# Vitis vinifera VIT_08s0032g00890 (Fibronectin type III-like domain-containing protein)

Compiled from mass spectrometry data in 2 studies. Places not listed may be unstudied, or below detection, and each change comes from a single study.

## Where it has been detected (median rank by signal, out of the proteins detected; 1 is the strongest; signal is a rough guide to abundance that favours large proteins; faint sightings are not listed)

leaf  no. 480 of 2300 (1 study)
leaf (Vitis vinifera with Grapevine red blotch virus)  no. 980 of 2400 (1 study)
young leaf (Vitis vinifera with Grapevine red blotch virus)  no. 1000 of 2400 (1 study)
leaf petiole  no. 1300 of 3900 (1 study)
young leaf  no. 1100 of 2400 (1 study)
leaf petiole (Vitis vinifera with Grapevine red blotch virus)  no. 1600 of 4000 (1 study)

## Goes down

veraison vs pre-veraison — berry mesocarp of Niagara Rosada grapevine — 7.5× (n=3)
post-veraison vs pre-veraison — berry mesocarp of Niagara Rosada grapevine — 6.5× (n=3)